**Mus musculus Rfc3 Replication factor C subunit 3 [Q8R323]**

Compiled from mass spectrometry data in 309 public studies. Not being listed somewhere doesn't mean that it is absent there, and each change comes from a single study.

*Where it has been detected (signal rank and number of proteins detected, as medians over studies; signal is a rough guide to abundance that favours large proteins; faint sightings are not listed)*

* anterior presomitic mesoderm — no. 960 of 7500 (1 study)
* bone marrow pro/pre-B cells — no. 730 of 4200 (1 study)
* pluripotent stem cells — no. 950 of 7000 (1 study)
* somites — no. 990 of 7500 (1 study)
* posterior presomitic mesoderm — no. 980 of 7400 (1 study)
* blood progenitor cells — no. 1100 of 8300 (1 study)
* MutuDC cells — no. 1000 of 6400 (1 study)
* NSC-34 cells — no. 1000 of 6300 (1 study)
* MEF cells — no. 960 of 5100 (1 study)
* Th2 cells — no. 1200 of 7200 (2 studies, 1000 to 1300)
* mIMCD-3 cells — no. 980 of 5100 (2 studies, 970 to 990)
* BMA3.1A7 cells — no. 1100 of 5500 (1 study)
* J774A.1 cells — no. 1100 of 5900 (1 study)
* spermatogonia — no. 1200 of 5900 (2 studies, 990 to 1400)
* retinal progenitor cells — no. 1100 of 4700 (1 study)
* hematopoietic progenitor cells — no. 1300 of 6600 (1 study)
* N9 microglia — no. 1300 of 6300 (1 study)
* cytotoxic T cells — no. 1300 of 6600 (5 studies, 1100 to 1700)
* T cells — no. 1300 of 6100 (3 studies, 850 to 2200)
* head — no. 1200 of 5800 (1 study)
* thymus — no. 1500 of 7800 (3 studies, 1200 to 1500)
* bone marrow — no. 1300 of 6200 (3 studies, 1000 to 2300)
* gastruloids — no. 1200 of 5000 (1 study)
* kidney medullary cells — no. 1100 of 4200 (1 study)
* CD8+ T cells — no. 1400 of 6500 (14 studies, middle half 1200 to 1800)
* T-cell blasts — no. 1100 of 4100 (1 study)
* C2C12 cells — no. 1400 of 6100 (2 studies, 1100 to 1600)
* Th17 cells — no. 1400 of 6000 (1 study)
* spermatocytes — no. 1500 of 7000 (1 study)
* activated splenocytes — no. 1300 of 5000 (1 study)
* embryonic stem cells — no. 1300 of 4900 (26 studies, middle half 1100 to 1600)
* preMegE bone marrow progenitors — no. 1200 of 4200 (1 study)
* CGR8 cells — no. 1500 of 6000 (1 study)
* lymph node T cells — no. 1600 of 7000 (1 study)
* B16-F10 cells — no. 1700 of 7400 (1 study)
* preCFU-E bone marrow progenitors — no. 1300 of 4400 (1 study)
* B16 cells — no. 1500 of 5600 (1 study)
* lung adenocarcinoma cells — no. 1500 of 5500 (1 study)
* RAW264.7 cells — no. 1500 of 5300 (3 studies, 1400 to 2100)
* ML-1 cells — no. 1800 of 7000 (1 study)
* Pfa1 embryonic fibroblasts — no. 1100 of 2800 (1 study)
* LLC cells — no. 1600 of 5500 (1 study)
* blastocyst — no. 1400 of 4200 (3 studies, 1400 to 1700)
* embryonic fibroblasts — no. 1600 of 5500 (21 studies, middle half 1300 to 1900)
* small cell lung cancer cells — no. 1700 of 5700 (1 study)
* embryo — no. 1600 of 5400 (2 studies, 1200 to 2100)
* Ba/F3 cells — no. 1500 of 4900 (3 studies, 1500 to 1900)
* cardiac outflow tract — no. 1800 of 6200 (1 study)
* activated CD4+ T cells — no. 1500 of 4600 (2 studies, 900 to 2200)
* pancreatic cancer organoids — no. 1600 of 5100 (1 study)
* AML cells — no. 1700 of 5600 (1 study)
* Neuro-2a cells — no. 1900 of 6900 (3 studies, 1700 to 1900)
* neocortex — no. 1700 of 5100 (1 study)
* activated B cells — no. 2000 of 7800 (2 studies, 1900 to 2200)
* GT1-7 cells — no. 1400 of 3700 (1 study)
* muscle satellite cells — no. 1300 of 2700 (1 study)
* pre-B cells — no. 1300 of 3000 (2 studies, 1100 to 1500)
* bone marrow monocytes — no. 1600 of 4100 (1 study)
* CD4+ T cells — no. 2000 of 7100 (7 studies, 1100 to 2400)
* B cells — no. 1900 of 6000 (3 studies, 1400 to 2300)
* leukemia stem cells — no. 2000 of 6100 (2 studies, 1900 to 2000)
* spleen B cells — no. 1900 of 5900 (2 studies, 1700 to 2200)
* bone marrow neutrophils — no. 1600 of 4000 (3 studies, 1600 to 1800)
* fibroblasts — no. 2000 of 6400 (2 studies, 990 to 3100)
* neural stem cells — no. 1600 of 4000 (3 studies, 620 to 2000)
* intestinal organoids — no. 1900 of 5300 (2 studies, 1800 to 2100)
* spinal cord macrophages — no. 2400 of 8400 (1 study)
* spleen — no. 2100 of 6600 (11 studies, middle half 1800 to 3100)
* BV-2 cells — no. 2100 of 6200 (3 studies, 1900 to 2400)
* tail tendon — no. 1300 of 2300 (1 study)
* MH22a cells — no. 2100 of 6300 (1 study)
* CLU177 cells — no. 1700 of 4100 (1 study)
* primary neurons — no. 2600 of 9200 (1 study)
* MIN6 cells — no. 2500 of 8300 (1 study)
* IMG microglial cells — no. 2400 of 7700 (2 studies, 2300 to 2600)
* cancer-associated fibroblasts — no. 2100 of 5500 (1 study)
* Hoxb8 progenitor cells — no. 1900 of 4800 (1 study)
* colon epithelial cells — no. 2300 of 6800 (3 studies, 1700 to 4200)
* lung tumor — no. 2000 of 5000 (2 studies, 960 to 3100)
* Hepa 1-6 cells — no. 2200 of 6100 (2 studies, 1400 to 3000)
* CT26 cells — no. 1300 of 2100 (1 study)
* γδT17 cells — no. 2200 of 6100 (1 study)
* pancreatic epithelial cells — no. 2100 of 5400 (1 study)
* inhibitory forebrain neurons — no. 1800 of 3800 (1 study)
* jejunum — no. 2400 of 6700 (2 studies, 2300 to 2500)
* back skin — no. 1800 of 3600 (1 study)
* muscle stem cells — no. 2400 of 6900 (1 study)
* Hoxb8-derived neutrophils — no. 1900 of 3900 (1 study)
* LM3 cells — no. 2300 of 5800 (1 study)
* bone marrow inflammatory monocytes — no. 2500 of 6700 (1 study)
* Hoxb8-FL cells — no. 1600 of 2600 (1 study)
* neuroblastoma tumor — no. 2800 of 8200 (2 studies, 1500 to 4200)
* Pfa1 cells — no. 2000 of 4100 (1 study)
* fetal liver HSPCs — no. 1900 of 3800 (1 study)
* NIH-3T3 cells — no. 2100 of 4600 (6 studies, 1200 to 2500)
* tenocytes — no. 2500 of 6200 (1 study)
* immortalized macrophages — no. 2200 of 4900 (1 study)
* embryo head — no. 2700 of 7400 (1 study)
* round spermatids — no. 2500 of 6100 (2 studies)
* preosteoclasts — no. 2400 of 5600 (1 study)
* KP-1 cells — no. 1900 of 3600 (1 study)
* embryonic cerebral cortex — no. 2500 of 6200 (2 studies, 2500 to 2600)
* mammary tumor cells — no. 1700 of 2700 (1 study)
* MPC3 cells — no. 1600 of 2500 (1 study)
* immortalized bone marrow-derived macrophages — no. 2300 of 4800 (4 studies, 1300 to 2500)
* MII oocytes — no. 2400 of 5200 (2 studies, 2200 to 2600)
* Y1 cells — no. 1900 of 3400 (1 study)
* bone marrow-derived macrophages — no. 2600 of 6300 (6 studies, 2200 to 3800)
* naive CD4+ T cells — no. 2100 of 4200 (2 studies, 1500 to 2800)
* colon epithelium (Mus musculus with Citrobacter rodentium) — no. 2600 of 6300 (1 study)
* KPK cells — no. 2000 of 3700 (1 study)
* induced regulatory T cells — no. 2100 of 3800 (1 study)
* natural killer cells — no. 2300 of 4600 (2 studies, 1500 to 3000)
* late 1-cell embryo — no. 2500 of 5200 (2 studies, 2400 to 2500)
* AML12 cells — no. 2200 of 4100 (3 studies, 1400 to 2400)
* late 2-cell embryo — no. 2500 of 5200 (2 studies)
* oocytes and preimplantation embryos — no. 1800 of 2600 (1 study)
* E0771 cells — no. 2700 of 6000 (1 study)
* hepatoma cells — no. 3300 of 8600 (1 study)
* intestinal epithelial cells — no. 3000 of 7300 (1 study)
* microglia — no. 3000 of 7000 (5 studies, 2800 to 5800)
* small intestine — no. 2800 of 6000 (2 studies, 1500 to 4100)
* lung neutrophils — no. 2400 of 4200 (1 study)
* marginal zone B cells — no. 2600 of 4900 (1 study)
* cortical neurons — no. 2700 of 5500 (3 studies, 2600 to 5500)
* splenic marginal zone B cells — no. 2600 of 4900 (1 study)
* spinal cord neural stem cells — no. 2700 of 5400 (1 study)
* spinal cord stem cell cultures — no. 2600 of 4900 (1 study)
* oocytes — no. 2400 of 3900 (3 studies, 1400 to 2500)
* macrophages — no. 2800 of 5500 (2 studies, 2600 to 3100)
* paw skin — no. 3200 of 6900 (2 studies, 3200 to 3300)
* primary myoblasts — no. 2800 of 5000 (2 studies, 2200 to 3500)
* full-grown oocytes — no. 2300 of 3400 (1 study)
* calvaria — no. 2800 of 4600 (1 study)
* kidney glomerulus — no. 3900 of 8800 (1 study)
* splenic red pulp macrophages — no. 3400 of 6400 (1 study)
* Paneth cells — no. 2900 of 4600 (1 study)
* cortical astrocytes — no. 3500 of 6500 (1 study)
* small intestine epithelium — no. 3000 of 4900 (1 study)
* pancreatic cancer cells — no. 3600 of 7100 (1 study)
* colon (Mus musculus with Citrobacter rodentium) — no. 3000 of 4700 (1 study)
* ovary — no. 3600 of 6900 (2 studies, 3400 to 3900)
* forebrain excitatory neurons — no. 3000 of 4700 (1 study)
* pelvis — no. 3500 of 6100 (1 study)
* femur — no. 3600 of 6200 (1 study)
* peritoneal macrophages — no. 3700 of 6800 (1 study)
* Paneth cells (Mus musculus with Salmonella enterica) — no. 3100 of 4600 (1 study)
* testis — no. 3900 of 7200 (5 studies, 1600 to 4900)
* ileum — no. 3600 of 6100 (1 study)
* colon — no. 4300 of 8800 (3 studies, 3600 to 4700)
* forearm bone — no. 3700 of 6400 (1 study)
* bEnd.3 cells — no. 3400 of 5300 (2 studies, 3100 to 3700)
* blood myeloid cells — no. 3600 of 6000 (1 study)
* large intestine — no. 4000 of 7300 (1 study)
* iKras PDAC cells — no. 3400 of 5100 (1 study)
* cortical neurons (Mus musculus with West Nile virus) — no. 3300 of 4800 (1 study)
* proximal colon — no. 3800 of 5900 (1 study)
* mast cells — no. 4000 of 6600 (1 study)
* kidney — no. 4500 of 7900 (5 studies, 1600 to 6800)
* astrocytes — no. 4200 of 6800 (2 studies, 4000 to 4300)
* distal colon — no. 3900 of 6000 (1 study)
* neural retina — no. 3700 of 5300 (1 study)
* podocytes — no. 4500 of 7400 (1 study)
* liver — no. 4600 of 7700 (8 studies, middle half 3000 to 5500)
* glomerulus — no. 4700 of 7200 (2 studies, 3600 to 5800)
* gonadal white adipocytes — no. 4800 of 7600 (1 study)
* thoracic aorta — no. 4900 of 7900 (1 study)
* lung — no. 5100 of 8400 (3 studies, 2500 to 6400)
* lung fibroblasts — no. 4800 of 7100 (1 study)
* intestine — no. 5100 of 8000 (1 study)
* cultured microglia — no. 4900 of 7000 (1 study)
* glomeruli — no. 5900 of 9700 (1 study)
* hippocampal neurons — no. 5400 of 8000 (1 study)

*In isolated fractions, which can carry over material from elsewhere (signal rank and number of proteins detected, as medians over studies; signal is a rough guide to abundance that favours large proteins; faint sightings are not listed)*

* embryonic stem cells, chromatin — no. 390 of 3900 (4 studies, 310 to 1200)
* epiblast stem cells, chromatin — no. 450 of 4000 (1 study)
* early differentiated embryonic stem cells, chromatin — no. 470 of 4200 (1 study)
* C2C12 cells, nucleus — no. 610 of 5800 (1 study)
* embryonic stem cells, nuclear extract — no. 520 of 3200 (2 studies, 480 to 550)
* pluripotent stem cells, chromatin — no. 770 of 5600 (1 study)
* C2C12 cells, cytoplasm — no. 940 of 6900 (1 study)
* embryonic stem cells, nucleus — no. 1200 of 6700 (1 study)
* stem cells, chromatin — no. 1100 of 4300 (1 study)
* bone marrow, cytoplasm — no. 2200 of 7300 (1 study)

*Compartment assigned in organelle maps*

* nucleus — kidney, RAW264.7 cells
* nuclear chromatin — E14TG2a cells
* chromatin — E14TG2a cells

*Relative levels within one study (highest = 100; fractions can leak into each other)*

* blastocyst 100, morula 50, 8-cell embryo 50, MII oocytes 49, down to late 2-cell embryo 39
* BV-2 cells 100, microglia 45, cultured microglia 9
* bone marrow 100, spleen 80, small intestine 59, large intestine 30
* paw skin 100, dorsal root ganglion 28, sciatic nerve 23, dorsal spinal cord 11
* fractions of neural stem cells: nucleus 100, cytosol 55, whole 48

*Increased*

* B cells purified from lymph nodes of adult C57BL/6 mice | anti-CD40 + IL-4 (40 h) vs naive | 1.7x (n=3)
* B cells purified from lymph nodes of adult C57BL/6 mice | anti-IgM (40 h) vs naive | 1.9x (n=3)
* B cells purified from lymph nodes of adult C57BL/6 mice | anti-IgM + anti-CD40 (40 h) vs naive | 2x (n=3)
* B cells purified from lymph nodes of adult C57BL/6 mice | anti-IgM + anti-CD40 + IL-4 (40 h) vs naive | 2x (n=3)
* B cells purified from lymph nodes of adult C57BL/6 mice | anti-IgM + IL-4 (40 h) vs naive | 1.9x (n=3)
* blastocysts from C57BL/6J female x PWK/PhJ male mice, cultured in vitro from 8-cell embryos vs full-grown oocytes of C57BL/6J female mice | blastocyst vs full-grown oocyte | 4.2x (n=2)
* CD8 T cells from spleen of mice | Ant2 knockout vs wild type | quantified only in Ant2 knockout (n=5)
* CD8+ T cells from wild-type mice | CD3/CD28 stimulation for 48 h vs not stimulated, Foxk1 knockout | 3.2x (n=4)
* decellularized extracellular matrix of colon from mice | DSS colitis day 10 vs healthy | 1.8x (n=5)
* EpCAM+ colonic epithelial cells sorted from distal colon of C57BL/6 mice | wild-type C. rodentium-attached cells (6 dpi) vs uninfected | 1.4x (n=3)
* EpCAM+ colonic epithelial cells sorted from distal colon of C57BL/6 mice | CRM12 C. rodentium-attached cells (6 dpi) vs uninfected | 1.4x (n=3)
* immortalized mouse macrophages with CRISPR MARCKS knockout | LPS (6 h) vs untreated, in MARCKS knockout cells | 1.8x (n=3)
* intestinal epithelial cells isolated from the colon of mice | wild-type Citrobacter rodentium infection vs uninfected | 1.6x (n=2)
* liver of male C57BL/6 mice | CCl4 vs olive oil control | 1.5x (n=3)
* naive CD4+ T cells purified from spleens of mice | 24 h activation with anti-CD3/CD28 vs resting, young mice | 7.4x (n=3)
* sciatic nerve of 4-week-old male mice | spared nerve injury vs sham surgery, 14 days after | 1.7x (n=6)
* flow-sorted splenic CD4+ T cells from Plasmodium chabaudi-infected mice at day 6 of infection | activated (CD11a-positive) vs control (CD11a-negative) CD4+ T cells, in wild-type mice | 3x (n=3)
* flow-sorted splenic CD4+ T cells from Plasmodium chabaudi-infected mice at day 6 of infection | activated (CD11a-positive) vs control (CD11a-negative) CD4+ T cells, in P2rx7 knockout mice | 4.1x (n=3)

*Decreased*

* cytoplasmic fraction of bone marrow cells from INR leukemic mice co-cultured with bone marrow endothelial cells | Compound 27 Elovl1 inhibitor (5 days) vs vehicle | 1.6x (n=3)
* sorted CD45-intermediate B220-intermediate IgM-negative pro- and pre-B cell precursors from bone marrow of mice | leukemia with heterozygous mutant IL7R vs control pro/pre-B cells | 1.6x (n=3)
* medium conditioned for 24 h by gonadal white adipose tissue adipocytes from high-fat-diet-fed mice | medium from Atg7 knockout adipocytes vs medium from wild type adipocytes, both on high-fat diet | 2.1x (n=4)
* mini-gut organoids grown from mouse Lgr5+ intestinal stem cells in Matrigel | differentiated enterocyte-like state (Wnt inhibition with IWP-2) vs crypt-like state (Wnt stimulation with CHIR99021) | 2.4x (n=3)
* mini-gut organoids grown in Matrigel from mouse Lgr5+ intestinal stem cells | differentiated (Wnt inhibition, IWP-2) vs crypt-like (Wnt stimulation, CHIR99021) | 2.5x (n=3)
* J774.2 mouse macrophage cells | Mycobacterium tuberculosis infection (MOI 5, 24 h) vs uninfected | 1.8x (n=3)
* cultured mouse keratinocytes co-cultured with dermal fibroblasts | Foxn1 overexpression vs GFP control, both in hypoxia | 2.6x
* kidney of C57BL/6J mice | 4 weeks vs 1 week of age | 2x (n=10)
* liver of male C57BL/6 mice | NPLC0393 vs no NPLC0393, both with CCl4 | 1.3x (n=3)
* mouse macrophages in culture | Neisseria OMVs (50 µg/mL, 24 h) vs PBS | 1.8x (n=3)
* macrophages differentiated in culture from mouse Hoxb8 progenitors with M-CSF | LPS (100 ng/ml, 24 h) vs untrained | 1.5x (n=4)
* cultured primary mouse mast cells | IL-4 vs untreated | 2.7x (n=4)
* cultured primary mouse mast cells | IgE and IL-4 vs untreated | 2.5x (n=4)
* cultured primary mouse mast cells | IgE and IL-33 vs untreated | 1.5x (n=4)
* cultured primary mouse mast cells | IL-4 and IL-33 vs untreated | 2.7x (n=4)
* cultured primary mouse mast cells | IgE, IL-4 and IL-33 vs untreated | 2.1x (n=4)
* neocortex lysate of CD-1 mice | E15.5 vs E14 | 2.2x (n=3)
* oocytes isolated from mouse ovaries | postnatal day 15 vs day 10 | 2.2x (n=6)
* small intestinal crypts of young mice | dietary restriction vs ad libitum feeding | 1.6x (n=4)
* spleen of C57BL/6J mice | 4 weeks vs 1 week of age | 1.7x (n=10)
* spleen of C57BL/6J mice | 8 weeks vs 4 weeks of age | 1.5x (n=10)
* subcutaneous white adipose tissue of male C57BL/6J mice | cold (5 °C) vs thermoneutral (30 °C), 3 weeks | 1.8x (n=5)
* testis of six-week-old male C57 mice | NHWD870 (4 mg/kg, 3 weeks) vs untreated | 1.4x (n=3)

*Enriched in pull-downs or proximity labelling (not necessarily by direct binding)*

* streptavidin pull-downs of biotin-tetrazine clicked proteins from mouse DC2.4 dendritic cells | 10 µM sterculic acid vs vehicle, both after 100 ng/mL LPS for 24 h | 2x (n=3)
* streptavidin pull-downs of EdU-labelled DNA-bound proteins from murine polyomavirus-infected C57 mouse embryonic fibroblasts | EdU pulse vs DMSO control, harvested immediately | 77x (n=5)
* streptavidin pull-downs of EdU-labelled DNA-bound proteins from murine polyomavirus-infected C57 mouse embryonic fibroblasts | EdU pulse-chase (2 h) vs DMSO control with 2 h chase | 8.2x (n=5)
* TRAP eluates from hearts of RiboTag mice | HA ribosome pull-down vs control without HA, after transverse aortic constriction | quantified only in TAC HA (n=4)
* streptavidin pull-downs with biotinylated RNA oligonucleotides from lysate of mouse NSC-34 cells | Biotin-pd7SK pull-down vs scrambled Biotin-scr control | 11x (n=3)
* nucleic acid affinity pull-downs from lysates of mouse RAW 264.7 macrophages | double-stranded ISD vs single-stranded ISD DNA | 12x (n=4)
* nucleic acid affinity pull-downs from lysates of mouse RAW 264.7 macrophages | RNA:ISD hybrid vs single-stranded ISD DNA | 13x (n=4)

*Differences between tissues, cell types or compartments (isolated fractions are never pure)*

* Mus musculus | villi vs crypts, both pair-fed | quantified only in Crypt pair-fed (n=7)
* mouse neural stem cells | nucleus vs whole cell input | 2x higher (n=4)
* mouse neural stem cells | nucleus vs cytosol | 1.7x higher (n=4)
* Mus musculus T-cell blasts | exosomes vs parental cell lysate | 200x lower (n=3)
* Mus musculus T-cell blasts | TIS vs parental cell lysate | 46x lower (n=3)
* Mus musculus T-cell blasts | exosomes vs parental cell lysate | 11x lower (n=3)
* Mus musculus | thymus vs spleen | 1.7x higher (n=3)